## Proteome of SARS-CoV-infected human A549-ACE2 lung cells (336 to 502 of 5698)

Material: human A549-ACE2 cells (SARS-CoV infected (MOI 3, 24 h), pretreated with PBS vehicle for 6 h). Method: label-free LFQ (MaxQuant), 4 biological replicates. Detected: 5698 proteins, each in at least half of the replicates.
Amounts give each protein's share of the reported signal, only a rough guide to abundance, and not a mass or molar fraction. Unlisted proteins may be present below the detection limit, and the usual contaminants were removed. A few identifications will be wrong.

{"Gene name": "CHORDC1", "Protein id": "Q9UHD1", "Protein name": "Cysteine and histidine-rich domain-containing protein 1", "Share (%)": 0.056, "Seen in": "4/4"}
{"Gene name": "RC3H1", "Protein id": "Q5TC82", "Protein name": "Roquin-1", "Share (%)": 0.056, "Seen in": "3/4"}
{"Gene name": "MAP1B", "Protein id": "P46821", "Protein name": "Microtubule-associated protein 1B", "Share (%)": 0.055, "Seen in": "4/4"}
{"Gene name": "PHB1", "Protein id": "P35232", "Protein name": "Prohibitin 1", "Share (%)": 0.055, "Seen in": "4/4"}
{"Gene name": "PRDX6", "Protein id": "P30041", "Protein name": "Peroxiredoxin-6", "Share (%)": 0.055, "Seen in": "4/4"}
{"Gene name": "PTMA", "Protein id": "P06454", "Protein name": "Prothymosin alpha", "Share (%)": 0.055, "Seen in": "4/4"}
{"Gene name": "HNRNPF", "Protein id": "P52597", "Protein name": "Heterogeneous nuclear ribonucleoprotein F", "Share (%)": 0.054, "Seen in": "4/4"}
{"Gene name": "CPS1", "Protein id": "P31327", "Protein name": "Carbamoyl-phosphate synthase [ammonia], mitochondrial", "Share (%)": 0.054, "Seen in": "4/4"}
{"Gene name": "RPL24", "Protein id": "P83731", "Protein name": "Large ribosomal subunit protein eL24", "Share (%)": 0.054, "Seen in": "4/4"}
{"Gene name": "MGST1", "Protein id": "P10620", "Protein name": "Microsomal glutathione S-transferase 1", "Share (%)": 0.054, "Seen in": "4/4"}
{"Gene name": "NUDC", "Protein id": "Q9Y266", "Protein name": "Nuclear migration protein nudC", "Share (%)": 0.054, "Seen in": "4/4"}
{"Gene name": "TUFM", "Protein id": "P49411", "Protein name": "Elongation factor Tu, mitochondrial", "Share (%)": 0.054, "Seen in": "4/4"}
{"Gene name": "IMUP", "Protein id": "Q9GZP8", "Protein name": "Immortalization up-regulated protein", "Share (%)": 0.054, "Seen in": "4/4"}
{"Gene name": "RBBP7", "Protein id": "Q16576", "Protein name": "Histone-binding protein RBBP7", "Share (%)": 0.053, "Seen in": "4/4"}
{"Gene name": "SRSF7", "Protein id": "Q16629", "Protein name": "Serine/arginine-rich splicing factor 7", "Share (%)": 0.053, "Seen in": "4/4"}
{"Gene name": "PSMA6", "Protein id": "P60900", "Protein name": "Proteasome subunit alpha type-6", "Share (%)": 0.053, "Seen in": "4/4"}
{"Gene name": "CDC42", "Protein id": "P60953", "Protein name": "Cell division control protein 42 homolog", "Share (%)": 0.053, "Seen in": "4/4"}
{"Gene name": "PYCR1", "Protein id": "P32322", "Protein name": "Pyrroline-5-carboxylate reductase 1, mitochondrial", "Share (%)": 0.052, "Seen in": "4/4"}
{"Gene name": "RAB4A", "Protein id": "P20338", "Protein name": "Ras-related protein Rab-4A", "Share (%)": 0.052, "Seen in": "4/4"}
{"Gene name": "NDUFAF7", "Protein id": "Q7L592", "Protein name": "Protein arginine methyltransferase NDUFAF7, mitochondrial", "Share (%)": 0.052, "Seen in": "4/4"}
{"Gene name": "EBP", "Protein id": "Q15125", "Protein name": "3-beta-hydroxysteroid-Delta(8),Delta(7)-isomerase", "Share (%)": 0.052, "Seen in": "4/4"}
{"Gene name": "EDF1", "Protein id": "O60869", "Protein name": "Endothelial differentiation-related factor 1", "Share (%)": 0.052, "Seen in": "4/4"}
{"Gene name": "DHX9", "Protein id": "Q08211", "Protein name": "ATP-dependent RNA helicase A", "Share (%)": 0.052, "Seen in": "4/4"}
{"Gene name": "TRIM28", "Protein id": "Q13263", "Protein name": "Transcription intermediary factor 1-beta", "Share (%)": 0.052, "Seen in": "4/4"}
{"Gene name": "ILF3", "Protein id": "Q12906", "Protein name": "Interleukin enhancer-binding factor 3", "Share (%)": 0.052, "Seen in": "4/4"}
{"Gene name": "HNRNPAB", "Protein id": "Q99729", "Protein name": "Heterogeneous nuclear ribonucleoprotein A/B", "Share (%)": 0.052, "Seen in": "4/4"}
{"Gene name": "MAT2A", "Protein id": "P31153", "Protein name": "S-adenosylmethionine synthase isoform type-2", "Share (%)": 0.051, "Seen in": "4/4"}
{"Gene name": "CCT8", "Protein id": "P50990", "Protein name": "T-complex protein 1 subunit theta", "Share (%)": 0.051, "Seen in": "4/4"}
{"Gene name": "VDAC2", "Protein id": "P45880", "Protein name": "Non-selective voltage-gated ion channel VDAC2", "Share (%)": 0.051, "Seen in": "4/4"}
{"Gene name": "IMMT", "Protein id": "Q16891", "Protein name": "MICOS complex subunit MIC60", "Share (%)": 0.051, "Seen in": "4/4"}
{"Gene name": "RPL28", "Protein id": "P46779", "Protein name": "Large ribosomal subunit protein eL28", "Share (%)": 0.051, "Seen in": "4/4"}
{"Gene name": "CYCS", "Protein id": "P99999", "Protein name": "Cytochrome c", "Share (%)": 0.051, "Seen in": "4/4"}
{"Gene name": "PLS3", "Protein id": "P13797", "Protein name": "Plastin-3", "Share (%)": 0.051, "Seen in": "4/4"}
{"Gene name": "ILF2", "Protein id": "Q12905", "Protein name": "Interleukin enhancer-binding factor 2", "Share (%)": 0.051, "Seen in": "4/4"}
{"Gene name": "RAB1B/RAB1C", "Protein id": "Q9H0U4", "Protein name": "Ras-related protein Rab-1B", "Share (%)": 0.051, "Seen in": "4/4"}
{"Gene name": "GNB1", "Protein id": "P62873", "Protein name": "Guanine nucleotide-binding protein G(I)/G(S)/G(T) subunit beta-1", "Share (%)": 0.05, "Seen in": "4/4"}
{"Gene name": "UQCRC2", "Protein id": "P22695", "Protein name": "Cytochrome b-c1 complex subunit 2, mitochondrial", "Share (%)": 0.05, "Seen in": "4/4"}
{"Gene name": "AGR2", "Protein id": "O95994", "Protein name": "Anterior gradient protein 2 homolog", "Share (%)": 0.05, "Seen in": "4/4"}
{"Gene name": "CACYBP", "Protein id": "Q9HB71", "Protein name": "Calcyclin-binding protein", "Share (%)": 0.05, "Seen in": "4/4"}
{"Gene name": "SCD", "Protein id": "O00767", "Protein name": "Stearoyl-CoA desaturase", "Share (%)": 0.05, "Seen in": "4/4"}
{"Gene name": "PSMA7", "Protein id": "O14818", "Protein name": "Proteasome subunit alpha type-7", "Share (%)": 0.05, "Seen in": "4/4"}
{"Gene name": "CD63", "Protein id": "P08962", "Protein name": "CD63 antigen", "Share (%)": 0.05, "Seen in": "4/4"}
{"Gene name": "SCYL2", "Protein id": "Q6P3W7", "Protein name": "SCY1-like protein 2", "Share (%)": 0.049, "Seen in": "4/4"}
{"Gene name": "UBE2V1", "Protein id": "Q13404", "Protein name": "Ubiquitin-conjugating enzyme E2 variant 1", "Share (%)": 0.049, "Seen in": "4/4"}
{"Gene name": "PSMA1", "Protein id": "P25786", "Protein name": "Proteasome subunit alpha type-1", "Share (%)": 0.049, "Seen in": "4/4"}
{"Gene name": "MDFIC", "Protein id": "Q9P1T7", "Protein name": "MyoD family inhibitor domain-containing protein", "Share (%)": 0.049, "Seen in": "3/4"}
{"Gene name": "CTTN", "Protein id": "Q14247", "Protein name": "Src substrate cortactin", "Share (%)": 0.049, "Seen in": "4/4"}
{"Gene name": "RAC1", "Protein id": "P63000", "Protein name": "Ras-related C3 botulinum toxin substrate 1", "Share (%)": 0.049, "Seen in": "4/4"}
{"Gene name": "RPL9", "Protein id": "P32969", "Protein name": "Large ribosomal subunit protein uL6", "Share (%)": 0.048, "Seen in": "4/4"}
{"Gene name": "MYOF", "Protein id": "Q9NZM1", "Protein name": "Myoferlin", "Share (%)": 0.048, "Seen in": "4/4"}
{"Gene name": "NONO", "Protein id": "Q15233", "Protein name": "Non-POU domain-containing octamer-binding protein", "Share (%)": 0.048, "Seen in": "4/4"}
{"Gene name": "FKBP3", "Protein id": "Q00688", "Protein name": "Peptidyl-prolyl cis-trans isomerase FKBP3", "Share (%)": 0.048, "Seen in": "4/4"}
{"Gene name": "RPL37A", "Protein id": "P61513", "Protein name": "Large ribosomal subunit protein eL43", "Share (%)": 0.048, "Seen in": "4/4"}
{"Gene name": "CCT5", "Protein id": "P48643", "Protein name": "T-complex protein 1 subunit epsilon", "Share (%)": 0.048, "Seen in": "4/4"}
{"Gene name": "PDIA4", "Protein id": "P13667", "Protein name": "Protein disulfide-isomerase A4", "Share (%)": 0.048, "Seen in": "4/4"}
{"Gene name": "HMOX1", "Protein id": "P09601", "Protein name": "Heme oxygenase 1", "Share (%)": 0.048, "Seen in": "4/4"}
{"Gene name": "PPP1R9A", "Protein id": "Q9ULJ8", "Protein name": "Neurabin-1", "Share (%)": 0.048, "Seen in": "4/4"}
{"Gene name": "ATE1", "Protein id": "O95260", "Protein name": "Arginyl-tRNA--protein transferase 1", "Share (%)": 0.048, "Seen in": "4/4"}
{"Gene name": "BYSL", "Protein id": "Q13895", "Protein name": "Bystin", "Share (%)": 0.048, "Seen in": "4/4"}
{"Gene name": "DYNLL1", "Protein id": "P63167", "Protein name": "Dynein light chain 1, cytoplasmic", "Share (%)": 0.048, "Seen in": "4/4"}
{"Gene name": "UBE2L3/UBE2L5", "Protein id": "P68036", "Protein name": "Ubiquitin-conjugating enzyme E2 L3", "Share (%)": 0.048, "Seen in": "4/4"}
{"Gene name": "GOT2", "Protein id": "P00505", "Protein name": "Aspartate aminotransferase, mitochondrial", "Share (%)": 0.047, "Seen in": "4/4"}
{"Gene name": "GSTO1", "Protein id": "P78417", "Protein name": "Glutathione S-transferase omega-1", "Share (%)": 0.047, "Seen in": "4/4"}
{"Gene name": "RPL30", "Protein id": "P62888", "Protein name": "Large ribosomal subunit protein eL30", "Share (%)": 0.047, "Seen in": "4/4"}
{"Gene name": "RCN1", "Protein id": "Q15293", "Protein name": "Reticulocalbin-1", "Share (%)": 0.047, "Seen in": "4/4"}
{"Gene name": "RPS25", "Protein id": "P62851", "Protein name": "Small ribosomal subunit protein eS25", "Share (%)": 0.047, "Seen in": "4/4"}
{"Gene name": "TPM1", "Protein id": "P09493", "Protein name": "Tropomyosin alpha-1 chain", "Share (%)": 0.047, "Seen in": "4/4"}
{"Gene name": "EZR", "Protein id": "P15311", "Protein name": "Ezrin", "Share (%)": 0.046, "Seen in": "4/4"}
{"Gene name": "PDCD5", "Protein id": "O14737", "Protein name": "Programmed cell death protein 5", "Share (%)": 0.046, "Seen in": "4/4"}
{"Gene name": "MDH1", "Protein id": "P40925", "Protein name": "Malate dehydrogenase, cytoplasmic", "Share (%)": 0.046, "Seen in": "4/4"}
{"Gene name": "VDAC1", "Protein id": "P21796", "Protein name": "Non-selective voltage-gated ion channel VDAC1", "Share (%)": 0.046, "Seen in": "4/4"}
{"Gene name": "EIF2S3/EIF2S3B", "Protein id": "P41091", "Protein name": "Eukaryotic translation initiation factor 2 subunit 3", "Share (%)": 0.045, "Seen in": "4/4"}
{"Gene name": "COX6A1", "Protein id": "P12074", "Protein name": "Cytochrome c oxidase subunit 6A1, mitochondrial", "Share (%)": 0.045, "Seen in": "4/4"}
{"Gene name": "RPS24", "Protein id": "P62847", "Protein name": "Small ribosomal subunit protein eS24", "Share (%)": 0.045, "Seen in": "4/4"}
{"Gene name": "SYNCRIP", "Protein id": "O60506", "Protein name": "Heterogeneous nuclear ribonucleoprotein Q", "Share (%)": 0.045, "Seen in": "4/4"}
{"Gene name": "IQGAP1", "Protein id": "P46940", "Protein name": "Ras GTPase-activating-like protein IQGAP1", "Share (%)": 0.045, "Seen in": "4/4"}
{"Gene name": "ANP32A", "Protein id": "P39687", "Protein name": "Acidic leucine-rich nuclear phosphoprotein 32 family member A", "Share (%)": 0.045, "Seen in": "4/4"}
{"Gene name": "RPN1", "Protein id": "P04843", "Protein name": "Dolichyl-diphosphooligosaccharide--protein glycosyltransferase subunit 1", "Share (%)": 0.045, "Seen in": "4/4"}
{"Gene name": "WDR1", "Protein id": "O75083", "Protein name": "WD repeat-containing protein 1", "Share (%)": 0.045, "Seen in": "4/4"}
{"Gene name": "TPM4", "Protein id": "P67936", "Protein name": "Tropomyosin alpha-4 chain", "Share (%)": 0.045, "Seen in": "4/4"}
{"Gene name": "FDPS", "Protein id": "P14324", "Protein name": "Farnesyl pyrophosphate synthase", "Share (%)": 0.044, "Seen in": "4/4"}
{"Gene name": "VAPA", "Protein id": "Q9P0L0", "Protein name": "Vesicle-associated membrane protein-associated protein A", "Share (%)": 0.044, "Seen in": "4/4"}
{"Gene name": "RPS29", "Protein id": "P62273", "Protein name": "Small ribosomal subunit protein uS14", "Share (%)": 0.044, "Seen in": "4/4"}
{"Gene name": "DDX3X", "Protein id": "O00571", "Protein name": "ATP-dependent RNA helicase DDX3X", "Share (%)": 0.044, "Seen in": "4/4"}
{"Gene name": "DDOST", "Protein id": "P39656", "Protein name": "Dolichyl-diphosphooligosaccharide--protein glycosyltransferase 48 kDa subunit", "Share (%)": 0.044, "Seen in": "4/4"}
{"Gene name": "FSCN1", "Protein id": "Q16658", "Protein name": "Fascin", "Share (%)": 0.043, "Seen in": "4/4"}
{"Gene name": "CAV1", "Protein id": "Q03135", "Protein name": "Caveolin-1", "Share (%)": 0.043, "Seen in": "4/4"}
{"Gene name": "DDT/DDTL", "Protein id": "P30046", "Protein name": "D-dopachrome decarboxylase", "Share (%)": 0.043, "Seen in": "4/4"}
{"Gene name": "GLO1", "Protein id": "Q04760", "Protein name": "Lactoylglutathione lyase", "Share (%)": 0.042, "Seen in": "4/4"}
{"Gene name": "UBE2I", "Protein id": "P63279", "Protein name": "SUMO-conjugating enzyme UBC9", "Share (%)": 0.042, "Seen in": "4/4"}
{"Gene name": "NARS1", "Protein id": "O43776", "Protein name": "Asparagine--tRNA ligase, cytoplasmic", "Share (%)": 0.042, "Seen in": "4/4"}
{"Gene name": "LRPPRC", "Protein id": "P42704", "Protein name": "Leucine-rich PPR motif-containing protein, mitochondrial", "Share (%)": 0.042, "Seen in": "4/4"}
{"Gene name": "GCLM", "Protein id": "P48507", "Protein name": "Glutamate--cysteine ligase regulatory subunit", "Share (%)": 0.042, "Seen in": "4/4"}
{"Gene name": "CAPN2", "Protein id": "P17655", "Protein name": "Calpain-2 catalytic subunit", "Share (%)": 0.042, "Seen in": "4/4"}
{"Gene name": "IPO7", "Protein id": "O95373", "Protein name": "Importin-7", "Share (%)": 0.042, "Seen in": "4/4"}
{"Gene name": "DARS1", "Protein id": "P14868", "Protein name": "Aspartate--tRNA ligase, cytoplasmic", "Share (%)": 0.042, "Seen in": "4/4"}
{"Gene name": "TMED10", "Protein id": "P49755", "Protein name": "Transmembrane emp24 domain-containing protein 10", "Share (%)": 0.042, "Seen in": "4/4"}
{"Gene name": "PPP1CA", "Protein id": "P62136", "Protein name": "Serine/threonine-protein phosphatase PP1-alpha catalytic subunit", "Share (%)": 0.041, "Seen in": "4/4"}
{"Gene name": "HACD3", "Protein id": "Q9P035", "Protein name": "Very-long-chain (3R)-3-hydroxyacyl-CoA dehydratase 3", "Share (%)": 0.041, "Seen in": "4/4"}
{"Gene name": "FAU", "Protein id": "P62861", "Protein name": "Ubiquitin-like FUBI-ribosomal protein eS30 fusion protein", "Share (%)": 0.041, "Seen in": "4/4"}
{"Gene name": "PON2", "Protein id": "Q15165", "Protein name": "Serum paraoxonase/arylesterase 2", "Share (%)": 0.041, "Seen in": "4/4"}
{"Gene name": "WARS1", "Protein id": "P23381", "Protein name": "Tryptophan--tRNA ligase, cytoplasmic", "Share (%)": 0.041, "Seen in": "4/4"}
{"Gene name": "RAB1A", "Protein id": "P62820", "Protein name": "Ras-related protein Rab-1A", "Share (%)": 0.041, "Seen in": "4/4"}
{"Gene name": "PSMD2", "Protein id": "Q13200", "Protein name": "26S proteasome non-ATPase regulatory subunit 2", "Share (%)": 0.041, "Seen in": "4/4"}
{"Gene name": "SNRPD1", "Protein id": "P62314", "Protein name": "Small nuclear ribonucleoprotein Sm D1", "Share (%)": 0.041, "Seen in": "4/4"}
{"Gene name": "SOD2", "Protein id": "P04179", "Protein name": "Superoxide dismutase [Mn], mitochondrial", "Share (%)": 0.041, "Seen in": "4/4"}
{"Gene name": "ARPC1B", "Protein id": "O15143", "Protein name": "Actin-related protein 2/3 complex subunit 1B", "Share (%)": 0.041, "Seen in": "4/4"}
{"Gene name": "CARHSP1", "Protein id": "Q9Y2V2", "Protein name": "Calcium-regulated heat-stable protein 1", "Share (%)": 0.041, "Seen in": "4/4"}
{"Gene name": "CRYZ", "Protein id": "Q08257", "Protein name": "Quinone oxidoreductase", "Share (%)": 0.041, "Seen in": "4/4"}
{"Gene name": "IMPDH2", "Protein id": "P12268", "Protein name": "Inosine-5'-monophosphate dehydrogenase 2", "Share (%)": 0.041, "Seen in": "4/4"}
{"Gene name": "KHDRBS1", "Protein id": "Q07666", "Protein name": "KH domain-containing, RNA-binding, signal transduction-associated protein 1", "Share (%)": 0.041, "Seen in": "4/4"}
{"Gene name": "PSIP1", "Protein id": "O75475", "Protein name": "PC4 and SFRS1-interacting protein", "Share (%)": 0.041, "Seen in": "4/4"}
{"Gene name": "ATP5PB", "Protein id": "P24539", "Protein name": "ATP synthase peripheral stalk subunit b, mitochondrial", "Share (%)": 0.04, "Seen in": "4/4"}
{"Gene name": "H2BC21/H2BC3/H2BC17/…", "Protein id": "Q16778", "Protein name": "Histone H2B type 2-E", "Share (%)": 0.04, "Seen in": "4/4"}
{"Gene name": "SRSF3", "Protein id": "P84103", "Protein name": "Serine/arginine-rich splicing factor 3", "Share (%)": 0.04, "Seen in": "4/4"}
{"Gene name": "SF3A3", "Protein id": "Q12874", "Protein name": "Splicing factor 3A subunit 3", "Share (%)": 0.04, "Seen in": "4/4"}
{"Gene name": "MTPN", "Protein id": "P58546", "Protein name": "Myotrophin", "Share (%)": 0.04, "Seen in": "4/4"}
{"Gene name": "SLC7A11", "Protein id": "Q9UPY5", "Protein name": "Cystine/glutamate transporter", "Share (%)": 0.04, "Seen in": "4/4"}
{"Gene name": "HSPH1", "Protein id": "Q92598", "Protein name": "Heat shock protein 105 kDa", "Share (%)": 0.04, "Seen in": "4/4"}
{"Gene name": "FBL", "Protein id": "P22087", "Protein name": "rRNA 2'-O-methyltransferase fibrillarin", "Share (%)": 0.04, "Seen in": "4/4"}
{"Gene name": "ARF1/ARF3", "Protein id": "P84077", "Protein name": "ADP-ribosylation factor 1", "Share (%)": 0.039, "Seen in": "4/4"}
{"Gene name": "EIF3D", "Protein id": "O15371", "Protein name": "Eukaryotic translation initiation factor 3 subunit D", "Share (%)": 0.039, "Seen in": "4/4"}
{"Gene name": "NACA", "Protein id": "E9PAV3", "Protein name": "Nascent polypeptide-associated complex subunit alpha, muscle-specific form", "Share (%)": 0.039, "Seen in": "4/4"}
{"Gene name": "CAPZB", "Protein id": "P47756", "Protein name": "F-actin-capping protein subunit beta", "Share (%)": 0.039, "Seen in": "4/4"}
{"Gene name": "GTF2E2", "Protein id": "P29084", "Protein name": "Transcription initiation factor IIE subunit beta", "Share (%)": 0.039, "Seen in": "4/4"}
{"Gene name": "DST", "Protein id": "Q03001", "Protein name": "Dystonin", "Share (%)": 0.039, "Seen in": "4/4"}
{"Gene name": "CAND1", "Protein id": "Q86VP6", "Protein name": "Cullin-associated NEDD8-dissociated protein 1", "Share (%)": 0.039, "Seen in": "4/4"}
{"Gene name": "MVP", "Protein id": "Q14764", "Protein name": "Major vault protein", "Share (%)": 0.039, "Seen in": "4/4"}
{"Gene name": "RTN3", "Protein id": "O95197", "Protein name": "Reticulon-3", "Share (%)": 0.039, "Seen in": "4/4"}
{"Gene name": "CAP1", "Protein id": "Q01518", "Protein name": "Adenylyl cyclase-associated protein 1", "Share (%)": 0.039, "Seen in": "4/4"}
{"Gene name": "UBA1", "Protein id": "P22314", "Protein name": "Ubiquitin-like modifier-activating enzyme 1", "Share (%)": 0.039, "Seen in": "4/4"}
{"Gene name": "CLTA", "Protein id": "P09496", "Protein name": "Clathrin light chain A", "Share (%)": 0.039, "Seen in": "4/4"}
{"Gene name": "VAT1", "Protein id": "Q99536", "Protein name": "Synaptic vesicle membrane protein VAT-1 homolog", "Share (%)": 0.039, "Seen in": "4/4"}
{"Gene name": "PSMD7", "Protein id": "P51665", "Protein name": "26S proteasome non-ATPase regulatory subunit 7", "Share (%)": 0.039, "Seen in": "4/4"}
{"Gene name": "HMGB2", "Protein id": "P26583", "Protein name": "High mobility group protein B2", "Share (%)": 0.039, "Seen in": "4/4"}
{"Gene name": "MARCKS", "Protein id": "P29966", "Protein name": "Myristoylated alanine-rich C-kinase substrate", "Share (%)": 0.039, "Seen in": "4/4"}
{"Gene name": "CD59", "Protein id": "P13987", "Protein name": "CD59 glycoprotein", "Share (%)": 0.039, "Seen in": "4/4"}
{"Gene name": "HMGCS1", "Protein id": "Q01581", "Protein name": "Hydroxymethylglutaryl-CoA synthase, cytoplasmic", "Share (%)": 0.038, "Seen in": "4/4"}
{"Gene name": "PLP2", "Protein id": "Q04941", "Protein name": "Proteolipid protein 2", "Share (%)": 0.038, "Seen in": "4/4"}
{"Gene name": "CALU", "Protein id": "O43852", "Protein name": "Calumenin", "Share (%)": 0.038, "Seen in": "4/4"}
{"Gene name": "HUWE1", "Protein id": "Q7Z6Z7", "Protein name": "E3 ubiquitin-protein ligase HUWE1", "Share (%)": 0.038, "Seen in": "4/4"}
{"Gene name": "RAB5C", "Protein id": "P51148", "Protein name": "Ras-related protein Rab-5C", "Share (%)": 0.038, "Seen in": "4/4"}
{"Gene name": "RBMX", "Protein id": "P38159", "Protein name": "RNA-binding motif protein, X chromosome", "Share (%)": 0.038, "Seen in": "4/4"}
{"Gene name": "RAB6A", "Protein id": "P20340", "Protein name": "Ras-related protein Rab-6A", "Share (%)": 0.038, "Seen in": "4/4"}
{"Gene name": "LMO7", "Protein id": "Q8WWI1", "Protein name": "LIM domain only protein 7", "Share (%)": 0.038, "Seen in": "4/4"}
{"Gene name": "STRAP", "Protein id": "Q9Y3F4", "Protein name": "Serine-threonine kinase receptor-associated protein", "Share (%)": 0.038, "Seen in": "4/4"}
{"Gene name": "TNPO1", "Protein id": "Q92973", "Protein name": "Transportin-1", "Share (%)": 0.038, "Seen in": "4/4"}
{"Gene name": "CTPS1", "Protein id": "P17812", "Protein name": "CTP synthase 1", "Share (%)": 0.038, "Seen in": "4/4"}
{"Gene name": "IFT80", "Protein id": "Q9P2H3", "Protein name": "Intraflagellar transport protein 80 homolog", "Share (%)": 0.038, "Seen in": "4/4"}
{"Gene name": "RPL36", "Protein id": "Q9Y3U8", "Protein name": "Large ribosomal subunit protein eL36", "Share (%)": 0.038, "Seen in": "4/4"}
{"Gene name": "EIF3K", "Protein id": "Q9UBQ5", "Protein name": "Eukaryotic translation initiation factor 3 subunit K", "Share (%)": 0.038, "Seen in": "4/4"}
{"Gene name": "ACTR1A", "Protein id": "P61163", "Protein name": "Alpha-centractin", "Share (%)": 0.037, "Seen in": "4/4"}
{"Gene name": "TARS1", "Protein id": "P26639", "Protein name": "Threonine--tRNA ligase 1, cytoplasmic", "Share (%)": 0.037, "Seen in": "4/4"}
{"Gene name": "RPN2", "Protein id": "P04844", "Protein name": "Dolichyl-diphosphooligosaccharide--protein glycosyltransferase subunit 2", "Share (%)": 0.037, "Seen in": "4/4"}
{"Gene name": "SSB", "Protein id": "P05455", "Protein name": "Lupus La protein", "Share (%)": 0.037, "Seen in": "4/4"}
{"Gene name": "ST13/ST13P5", "Protein id": "P50502", "Protein name": "Hsc70-interacting protein", "Share (%)": 0.037, "Seen in": "4/4"}
{"Gene name": "VPS35", "Protein id": "Q96QK1", "Protein name": "Vacuolar protein sorting-associated protein 35", "Share (%)": 0.037, "Seen in": "4/4"}
{"Gene name": "EIF4A3", "Protein id": "P38919", "Protein name": "Eukaryotic initiation factor 4A-III", "Share (%)": 0.037, "Seen in": "4/4"}
{"Gene name": "PDLIM1", "Protein id": "O00151", "Protein name": "PDZ and LIM domain protein 1", "Share (%)": 0.037, "Seen in": "4/4"}
{"Gene name": "PTPRF", "Protein id": "P10586", "Protein name": "Receptor-type tyrosine-protein phosphatase F", "Share (%)": 0.037, "Seen in": "4/4"}
{"Gene name": "STAT1", "Protein id": "P42224", "Protein name": "Signal transducer and activator of transcription 1-alpha/beta", "Share (%)": 0.037, "Seen in": "4/4"}
{"Gene name": "CTDP1", "Protein id": "Q9Y5B0", "Protein name": "RNA polymerase II subunit A C-terminal domain phosphatase", "Share (%)": 0.037, "Seen in": "4/4"}
{"Gene name": "RPL36AL", "Protein id": "Q969Q0", "Protein name": "Ribosomal protein eL42-like", "Share (%)": 0.037, "Seen in": "4/4"}
{"Gene name": "HNRNPR", "Protein id": "O43390", "Protein name": "Heterogeneous nuclear ribonucleoprotein R", "Share (%)": 0.036, "Seen in": "4/4"}
{"Gene name": "PRKCSH", "Protein id": "P14314", "Protein name": "Glucosidase 2 subunit beta", "Share (%)": 0.036, "Seen in": "4/4"}
{"Gene name": "PSMB5", "Protein id": "P28074", "Protein name": "Proteasome subunit beta type-5", "Share (%)": 0.036, "Seen in": "4/4"}
{"Gene name": "EIF3B", "Protein id": "P55884", "Protein name": "Eukaryotic translation initiation factor 3 subunit B", "Share (%)": 0.036, "Seen in": "4/4"}